GPI16 (GPI transamidase component GPI16) in Saccharomyces cerevisiae

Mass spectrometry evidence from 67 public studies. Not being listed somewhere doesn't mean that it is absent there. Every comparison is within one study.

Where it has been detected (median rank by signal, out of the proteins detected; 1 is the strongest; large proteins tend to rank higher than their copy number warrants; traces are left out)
meiotic cells [rank 1000 of 2600 (1 study)]
cultured cells [rank 1500 of 3500 (57 studies, middle half 1200 to 1700)]

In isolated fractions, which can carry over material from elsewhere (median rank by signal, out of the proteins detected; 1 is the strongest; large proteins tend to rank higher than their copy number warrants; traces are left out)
cultured cells, ER membranes, Rtn1 immunoisolation [rank 180 of 1600 (1 study)]
cultured cells, vacuolar membrane [rank 270 of 2600 (1 study)]
cultured cells, ER membranes, Elo3 immunoisolation [rank 410 of 2100 (1 study)]
cultured cells, 6,000 g pellet [rank 580 of 4000 (1 study)]
cultured cells, 3,000 g pellet [rank 750 of 3900 (1 study)]
cultured cells, carbonate-washed membranes [rank 650 of 2900 (1 study)]
cultured cells, ribosomes [rank 540 of 1900 (1 study)]
cultured cells, nucleus [rank 720 of 3400 (2 studies, 580 to 860)]
cultured cells, mitochondria [rank 690 of 3000 (3 studies, 340 to 1200)]
cultured cells, 1,000 g pellet [rank 800 of 3900 (1 study)]
cultured cells, 12,000 g pellet [rank 880 of 3600 (1 study)]
cultured cells, insoluble fraction [rank 900 of 3200 (2 studies, 860 to 940)]

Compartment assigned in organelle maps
endoplasmic reticulum [yeast cells]

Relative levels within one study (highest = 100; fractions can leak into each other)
fractions of cultured cells: ER membranes, Rtn1 immunoisolation 100, carbonate-washed membranes 17, crude membranes 6, whole 3
fractions of cultured cells: 6,000 g pellet 100, 3,000 g pellet 81, 1,000 g pellet 69, 12,000 g pellet 42, down to 24,000 g pellet 12

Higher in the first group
wild-type Saccharomyces cerevisiae cells grown in SCD medium | tunicamycin (4 h) vs untreated | 1.8× (n=4)
whole-cell homogenate of Saccharomyces cerevisiae (strain SSY122) cells grown in SCD medium | 8 mM DTT (2 h) vs untreated | 1.5× (n=3)
whole-cell homogenate of Saccharomyces cerevisiae (strain SSY122) cells grown in SCD medium | 2 ug/ml tunicamycin (3 h) vs untreated | 2.2× (n=3)
haploid Saccharomyces cerevisiae cells grown in SCD medium | prior heat shock vs no heat shock, 1 h glucose starvation with antimycin A | 1.5× (n=4)

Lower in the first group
chromatin fraction of alpha-factor G1-arrested Saccharomyces cerevisiae cells | Zeocin vs untreated, in wild-type cells | 1.3× (n=3)
Saccharomyces cerevisiae cells | Hsf1 depletion with Msn2/Msn4 deletion vs wild type, at 37 °C for 60 min | 1.5× (n=3)
clarified lysate of Saccharomyces cerevisiae BY4742 cells from log-phase culture | desiccated and rehydrated soluble fraction vs total lysate | 5.3× (n=3)

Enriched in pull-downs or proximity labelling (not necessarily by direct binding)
anti-ALFA pull-downs from Saccharomyces cerevisiae cells | ALFA-tagged Lcb1 pull-down vs untagged control pull-down | 6.2× (n=3)

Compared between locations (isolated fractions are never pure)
Saccharomyces cerevisiae cells expressing Elo3 bait grown in SCD complete medium | Elo3-isolated ER membranes vs whole cell lysate | 22× higher (n=3)
Saccharomyces cerevisiae cells expressing Rtn1 bait grown in SCD complete medium | Rtn1-isolated ER membranes vs whole cell lysate | 16× higher (n=3)